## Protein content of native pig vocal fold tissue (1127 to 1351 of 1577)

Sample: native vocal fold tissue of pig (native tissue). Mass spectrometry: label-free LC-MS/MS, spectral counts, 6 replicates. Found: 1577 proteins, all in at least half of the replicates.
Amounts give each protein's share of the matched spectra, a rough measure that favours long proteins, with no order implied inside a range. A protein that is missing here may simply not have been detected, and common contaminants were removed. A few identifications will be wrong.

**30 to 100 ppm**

| id | accession | description |
| --- | --- | --- |
| A0A287A682 | A0A287A682 | Clathrin light chain |
| A0A480HRC0 | A0A480HRC0 | Triokinase/FMN cyclase |
| A0A480ITG5 | A0A480ITG5 | Lysosome membrane protein 2 |
| A0A480JT72 | A0A480JT72 | RuvB-like helicase |
| A0A480KFC3 | A0A480KFC3 | ATP-dependent 6-phosphofructokinase |
| A0A480LMY7 | A0A480LMY7 | Proteasome subunit beta |
| A0A480RV81 | A0A480RV81 | Endoplasmin |
| A0A480VE79 | A0A480VE79 | Large ribosomal subunit protein uL2 |
| A0A4X1TNJ3 | A0A4X1TNJ3 | Parvin alpha |
| A0A4X1U2N8 | A0A4X1U2N8 | Coronin |
| A0A4X1UPE2 | A0A4X1UPE2 | J domain-containing protein |
| A0A4X1VI28 | A0A4X1VI28 | Amine oxidase |
| A0A4X1VK10 | A0A4X1VK10 | H15 domain-containing protein |
| A0A4X1VVV7 | A0A4X1VVV7 | NSF attachment protein alpha |
| A0A4X1W4Q2 | A0A4X1W4Q2 | Persulfide dioxygenase ETHE1, mitochondrial |
| A0A8D0IZW3 | A0A8D0IZW3 | Junctional sarcoplasmic reticulum protein 1 |
| A0A8D0MKV5 | A0A8D0MKV5 | Calcium-activated chloride channel regulator 1 |
| A0A8D0N9Z2 | A0A8D0N9Z2 | Tetratricopeptide repeat protein 38 |
| A0A8D0NQU5 | A0A8D0NQU5 | Lamina-associated polypeptide 2 |
| A0A8D0WRS5 | A0A8D0WRS5 | Syntaxin-binding protein 3 |
| A0A8D1D011 | A0A8D1D011 | Protein PRRC1 |
| A0A8D1FWK4 | A0A8D1FWK4 | NHL repeat-containing protein 2 |
| A0A8D1FZE0 | A0A8D1FZE0 | AP-2 complex subunit alpha |
| A0A8D1J0N1 | A0A8D1J0N1 | Ig-like domain-containing protein |
| A0A8D1KL54 | A0A8D1KL54 | Milk fat globule EGF and factor V/VIII domain containing |
| A0A8D1M8H8 | A0A8D1M8H8 | 3-hydroxyisobutyryl-CoA hydrolase |
| A0A8D1PQA9 | A0A8D1PQA9 | Scavenger receptor cysteine-rich domain-containing protein DMBT1 |
| A0A8D1QHQ9 | A0A8D1QHQ9 | Mitochondrial import receptor subunit TOM22 homolog |
| A0A8D1SF70 | A0A8D1SF70 | Actin-related protein 2 |
| A0A8D1X9U0 | A0A8D1X9U0 | Peptidoglycan-recognition protein |
| A0A8D1YA43 | A0A8D1YA43 | Elongin-B |
| A0AA82WPI2 | A0AA82WPI2 | Tropomyosin alpha-4 chain |
| ABCE1 | A0A5G2QNL9 | ATP-binding cassette sub-family E member 1 |
| ACAD9 | A0A8D1U5F4 | Complex I assembly factor ACAD9, mitochondrial |
| ACSS2 | A0A8D0W3U9 | Propionate--CoA ligase |
| ACYP2 | P00819 | Acylphosphatase-2 |
| AFM | A0A8D1VE57 | Afamin |
| AGK | B8XSJ0 | Acylglycerol kinase, mitochondrial |
| AIMP1 | A0A8D0S2R8 | Aminoacyl tRNA synthetase complex interacting multifunctional protein 1 |
| AK2 | A0A8D1EZA8 | Adenylate kinase 3 |
| AKR7A2 | A0A8D1Z4Y7 | Aldo-keto reductase family 7 member A2 |
| ALCAM | A0A8D0XIX9 | CD166 antigen |
| ALDH1B1 | A0A8D1ZUR1 | Aldehyde dehydrogenase 1A1 |
| ALDH5A1 | F1RUE3 | Succinate-semialdehyde dehydrogenase |
| AMPD1 | A0A8D1MIJ2 | AMP deaminase |
| API5 | A0A4X1SIA2 | Apoptosis inhibitor 5 |
| APOO | A0A8D1MC70 | MICOS complex subunit |
| APRT | A0A8D0UKX3 | adenine phosphoribosyltransferase |
| ASAH1 | F1SES5 | ceramidase |
| ATL2 | A0A8D1Y4L5 | Atlastin GTPase 2 |
| ATP1B3 | A0A4X1TB19 | Sodium/potassium-transporting ATPase subunit beta |
| ATP2B1 | P23220 | Plasma membrane calcium-transporting ATPase 1 |
| ATP5F1E | A0A8D2BJ14 | ATP synthase F1 subunit epsilon |
| ATP6V1E1 | A0A8D0IFX1 | ATPase H+ transporting V1 subunit E1 |
| BABAM2 | A0A8D1W722 | BRISC and BRCA1-A complex member 2 |
| BCKDHB | A0A4X1V4D8 | 2-oxoisovalerate dehydrogenase subunit beta, mitochondrial |
| BST1 | A0A8W4FQ80 | ADP-ribosyl cyclase/cyclic ADP-ribose hydrolase |
| C4BPA | A0A8D1E6S7 | Complement component 4 binding protein alpha |
| CAB39 | A0A4X1TIX1 | Calcium binding protein 39 |
| CAMK2G | A0A8D1RSD9 | calcium/calmodulin-dependent protein kinase |
| CAVIN3 | A0A4X1SF55 | Caveolae associated protein 3 |
| CD55 | A0A8D1VVP0 | Sushi domain-containing protein |
| CHID1 | A0A8D0UJD9 | Chitinase domain-containing protein 1 |
| CLIC1 | Q29238 | Chloride intracellular channel protein 1 |
| CMAH | F1RUD5 | Cytidine monophosphate-N-acetylneuraminic acid hydroxylase |
| CMBL | A0A287A6V9 | Carboxymethylenebutenolidase homolog |
| COL3A1 | A0A8D2BLC3 | Collagen type III alpha 1 chain |
| COL8A1 | A0A8D1NCJ8 | Collagen type VIII alpha 1 chain |
| COPE | A0A8D1IM92 | Coatomer subunit epsilon |
| COPG2 | A0A8D1WU71 | Coatomer subunit gamma |
| COPS6 | A7TX81 | COP9 signalosome complex subunit 6 |
| CPB2 | A0A8D1BB67 | Carboxypeptidase B2 |
| CRYM | A0A5G2R560 | Ketimine reductase mu-crystallin |
| CSNK2A1 | A0A5G2R4G4 | Casein kinase II subunit alpha |
| CSRP1 | A0A8D0PXJ1 | Cysteine and glycine-rich protein 1 |
| CTSB | A1E295 | Cathepsin B |
| CTSC | A0A8D1G0R0 | Dipeptidyl peptidase 1 |
| CUL5 | A0A8D0JSD3 | Cullin-5 |
| CYP2A19 | A0A4X1SPA4 | Cytochrome P450 |
| CYP4B1 | A0A287AJX4 | Cytochrome P450 family 4 subfamily B member 1 |
| CZIB | F1S765 | CXXC motif containing zinc binding protein |
| DDB1 | A0A4X1VLC3 | DNA damage-binding protein 1 |
| DECR | Q6XGY2 | 2,4-dienoyl-CoA reductase [(3E)-enoyl-CoA-producing], mitochondrial |
| DEK | A0A4X1VI26 | Protein DEK |
| DHRS4 | Q8WNV7 | Dehydrogenase/reductase SDR family member 4 |
| DHX15 | A0A8D0X618 | ATP-dependent RNA helicase DHX15 |
| DNAJA2 | A0A4X1TXQ3 | DnaJ homolog subfamily A member 2 |
| DNAJB11 | F1SFJ8 | DnaJ homolog subfamily B member 11 |
| DUSP3 | A0A8D1L0B0 | Dual specificity protein phosphatase 3 |
| ECPAS | A0A4X1V870 | Proteasome adapter and scaffold protein ECM29 |
| EHHADH | A0A8D1PFI4 | Peroxisomal bifunctional enzyme |
| EIF3B | A0A8D0XX04 | Eukaryotic translation initiation factor 3 subunit B |
| EIF3G | A0A8D0SEP8 | Eukaryotic translation initiation factor 3 subunit G |
| EIF3L | A0A8D1FR24 | Eukaryotic translation initiation factor 3 subunit L |
| EIF4A1 | A0A8D1Z6Z3 | RNA helicase |
| EIF4G1 | A0A287B9M9 | Eukaryotic translation initiation factor 4 gamma 1 |
| ELAVL1 | A0A8D1MVT4 | ELAV-like protein |
| ENO2 | I3LCN1 | phosphopyruvate hydratase |
| ENOSF1 | I3LC92 | Mitochondrial enolase superfamily member 1 |
| EPB41L2 | A0A8D0X365 | Protein 4.1 |
| F5 | Q9GLP1 | Coagulation factor V |
| FAM162A | A0A8D1MEG5 | Protein FAM162A |
| FNDC5 | A0A8D0W7B9 | Tyrosine--tRNA ligase |
| GALK1 | A0A5G2QDU1 | Galactokinase |
| GFUS | A0A5G2R675 | GDP-L-fucose synthase |
| GIMAP4 | A0A8D1C390 | GTPase, IMAP family member 4 |
| GLRX | P12309 | Glutaredoxin-1 |
| GNAI3 | A0A8D1FMS7 | G protein subunit alpha i3 |
| GSS | A0A8D1Z3Q1 | Glutathione synthetase |
| HAUS6 | A0A8D0ZS53 | HAUS augmin like complex subunit 6 |
| HEBP1 | Q5ISC6 | Heme-binding protein 1 |
| HMBS | A0A8D0N5B2 | Porphobilinogen deaminase |
| HNMT | A0A4X1SZX3 | Histamine N-methyltransferase |
| HNRNPA0 | A0A8D1UUS4 | Heterogeneous nuclear ribonucleoprotein A0 |
| HOOK3 | A0A287AUQ4 | Protein Hook homolog 3 |
| HPRT1 | Q45FY6 | Hypoxanthine-guanine phosphoribosyltransferase |
| HSPB7 | A0A8W4FRH2 | Heat shock protein beta-7 |
| IMPA1 | O77591 | Inositol monophosphatase 1 |
| IMPDH | A0A8D1T823 | Inosine-5'-monophosphate dehydrogenase |
| IPO7 | A0A8D1K456 | Importin 7 |
| IST1 | A0A4X1SM24 | IST1 homolog |
| KARS1 | A0A8D2C300 | Lysine--tRNA ligase |
| KHDRBS1 | A0A4X1VYC8 | KH domain-containing, RNA-binding, signal transduction-associated protein 1 |
| LAMA2 | A0A287A027 | Laminin subunit alpha-2 |
| LMNB2 | A0A8D1QX24 | Lamin-B2 |
| LNPEP | A0A5G2QMA3 | Leucyl-cystinyl aminopeptidase |
| MAP4 | A0A8D1R5F3 | Microtubule-associated protein |
| MAPK12 | A0A8D1B2L6 | Mitogen-activated protein kinase |
| MAPK3 | A0A8D1T9C9 | Mitogen-activated protein kinase |
| MCU | A0A8D1U641 | Calcium uniporter protein |
| MPZ | A0A8W4FDQ1 | Myelin protein P0 |
| MTPN | A0A4X1VQE1 | Myotrophin |
| MYH10 | A0A8D1RXG9 | Myosin-10 |
| MYO6 | Q29122 | Unconventional myosin-VI |
| NAE1 | A0A287BJB7 | NEDD8-activating enzyme E1 regulatory subunit |
| NAGA | A0A287BPG3 | Alpha-galactosidase |
| NAP1L1 | F1SGD7 | Nucleosome assembly protein 1 like 1 |
| NARS1 | A0A4X1U3D2 | Asparagine--tRNA ligase, cytoplasmic |
| NCEH1 | A0A5G2Q7D1 | Neutral cholesterol ester hydrolase 1 |
| NDUFB6 | Q29259 | NADH dehydrogenase [ubiquinone] 1 beta subcomplex subunit 6 |
| NIT2 | A0A4X1UTE7 | Omega-amidase NIT2 |
| NLN | Q02038 | Neurolysin, mitochondrial |
| OPA1 | A0A8D1N3H0 | Dynamin-like GTPase OPA1, mitochondrial |
| OSTF1 | Q8MJ49 | Osteoclast-stimulating factor 1 |
| OTUB1 | A0A8D1PCD4 | ubiquitinyl hydrolase 1 |
| P02554 | P02554 | Tubulin beta chain |
| PADI2 | A0A8D1HDQ3 | Peptidyl arginine deiminase 2 |
| PAFAH1B2 | A0A8D0Q379 | Platelet-activating factor acetylhydrolase IB subunit alpha2 |
| PAPSS1 | A0A8D1BT18 | Bifunctional 3'-phosphoadenosine 5'-phosphosulfate synthase 1 |
| PCCA | P0DTA4 | Propionyl-CoA carboxylase alpha chain, mitochondrial |
| PCMT1 | P80895 | Protein-L-isoaspartate(D-aspartate) O-methyltransferase |
| PDCD6 | A0A8D1IS48 | Programmed cell death protein 6 |
| PGRMC1 | Q95250 | Membrane-associated progesterone receptor component 1 |
| PGRMC2 | A0A4X1VFE0 | Membrane-associated progesterone receptor component 1 |
| PLG | P06867 | Plasminogen |
| PLPBP | A0A8D1K9J2 | Pyridoxal phosphate homeostasis protein |
| PLS1 | A0A8D1XIS4 | Plastin 1 |
| PLS3 | A0A4X1V9E1 | Plastin-3 |
| PPP1R12A | A0A8D1SYW4 | Protein phosphatase 1 regulatory subunit |
| PPP1R12C | A0A5G2QP28 | Protein phosphatase 1 regulatory subunit |
| PPP1R3A | A0A8D2BJC8 | Protein phosphatase 1 regulatory subunit 3A |
| PROC | Q9GLP2 | Vitamin K-dependent protein C |
| PROS1 | A0A8W4FQI1 | Vitamin K-dependent protein S |
| PSMA1 | A0A8D1HZD4 | Proteasome subunit alpha type |
| PSMB3 | A0A4X1UGB1 | Proteasome subunit beta |
| PSMC1 | F2Z5J1 | 26S proteasome regulatory subunit 4 |
| PSMC5 | P62197 | 26S proteasome regulatory subunit 8 |
| PSMD13 | A0A5G2R6X9 | 26S proteasome non-ATPase regulatory subunit 13 |
| PSMD14 | A0A8D0LYU2 | 26S proteasome non-ATPase regulatory subunit 14 |
| PSMD4 | A0A4X1VVS9 | 26S proteasome non-ATPase regulatory subunit 4 |
| PSMD6 | A0A8D1FC67 | 26S proteasome non-ATPase regulatory subunit 6 |
| PTGES2 | A0A8D0PDB0 | Prostaglandin E synthase 2 |
| PTGES3 | A0A8D1GT40 | Prostaglandin E synthase 3 |
| PTRH2 | A0A8D1DV82 | Peptidyl-tRNA hydrolase 2, mitochondrial |
| Q29057 | Q29057 | Glutathione S-transferase |
| Q6VPV1 | Q6VPV1 | Complement component C5 |
| QDPR | Q8MJ30 | Dihydropteridine reductase |
| RAB3D | A0A8D0M3Z4 | small monomeric GTPase |
| RNPEP | A0A4X1SEH6 | Aminopeptidase B |
| RPL10 | Q29195 | Large ribosomal subunit protein uL16 |
| RPL18A | A0A287APR1 | Large ribosomal subunit protein eL20 |
| RPL21 | P49666 | Large ribosomal subunit protein eL21 |
| RPL24 | A0A8D0S4C8 | Large ribosomal subunit protein eL24 |
| RPL36 | A0A4X1VRZ2 | 60S ribosomal protein L36 |
| RPL38 | A0A8D0KJ59 | Large ribosomal subunit protein eL38 |
| RPS24 | A0A8D1C2B5 | 40S ribosomal protein S24 |
| S100B | A0A8W4FCZ9 | Protein S100-B |
| SAE1 | A0A5G2QL83 | SUMO-activating enzyme subunit 1 |
| SCCPDH | A0A8D0RJR4 | Saccharopine dehydrogenase-like oxidoreductase |
| SCGB1D1 | A0A8D1PRN8 | Secretoglobin family 1D member 1 |
| SCRN3 | A0A8D0XPX0 | Secernin 3 |
| SEC11A | A0A8D0UYI8 | Signal peptidase complex catalytic subunit SEC11 |
| SEC23IP | A0A4X1SSP3 | SEC23-interacting protein |
| SEC24A | A0A8D0N694 | Protein transport protein Sec24A |
| SERBP1 | F1S827 | Plasminogen activator inhibitor 1 RNA-binding protein isoform 1 |
| SERPINB6 | A0A286ZRF3 | Serpin B6 |
| SF3B1 | A0A8D0RX55 | Splicing factor 3B subunit 1 |
| SFXN1 | A5A761 | Sideroflexin-1 |
| SGCG | A0A8D0NH35 | Gamma-sarcoglycan |
| SH3BGRL3 | A0A286ZWS0 | SH3 domain-binding glutamic acid-rich-like protein |
| SLA-DRA | A0A8D0W4U7 | MHC class II DR-alpha |
| SLC1A5 | F1RM08 | Amino acid transporter |
| SLMAP | A0A8D0M0R7 | Sarcolemmal membrane-associated protein |
| SNRPA1 | A0A5G2QJ51 | Small nuclear ribonucleoprotein polypeptide A' |
| SNRPN | A0A8D0UBV0 | Small nuclear ribonucleoprotein-associated protein |
| SRSF3 | A0A8D0Y9I5 | Serine/arginine-rich splicing factor 3 |
| STK25 | A0A8D1D2P5 | Serine/threonine-protein kinase 25 |
| STK39 | A0A5G2QZU5 | non-specific serine/threonine protein kinase |
| STRAP | A0A8D2C8Q0 | Serine-threonine kinase receptor-associated protein |
| SUB1 | A0A4X1TD94 | Activated RNA polymerase II transcriptional coactivator p15 |
| SYNPO2L | A0A8D1BBY0 | Synaptopodin 2 like |
| TAPBP | A0A8D1NLX3 | Tapasin |
| TARS1 | A0A8D1X1G7 | threonine--tRNA ligase |
| THBS4 | I3L8H4 | Thrombospondin-4 |
| TIMM50 | A0A480LC98 | Mitochondrial import inner membrane translocase subunit TIM50 |
| TMED7 | A0A8W4FNR6 | Transmembrane emp24 domain-containing protein 7 |
| TMX1 | A0A4X1SEH4 | Thioredoxin-related transmembrane protein 1 |
| TPD52 | A0A8D0RIZ9 | Tumor protein D52 |
| TRA2B | A0A8D1LXB2 | Transformer-2 protein homolog beta |
| TTLL12 | F1SJR7 | Tubulin tyrosine ligase like 12 |
| TWF2 | A0A5G2Q7I8 | Twinfilin actin binding protein 2 |
| TXNDC12 | A0A8D1W0Q6 | Thioredoxin domain-containing protein 12 |
| U2AF2 | A0A4X1TXV4 | Splicing factor U2AF subunit |
| UBE2K | A0A4X1V0N7 | Ubiquitin-conjugating enzyme E2 K |
| WARS1 | A0A4X1TN96 | Tryptophan--tRNA ligase, cytoplasmic |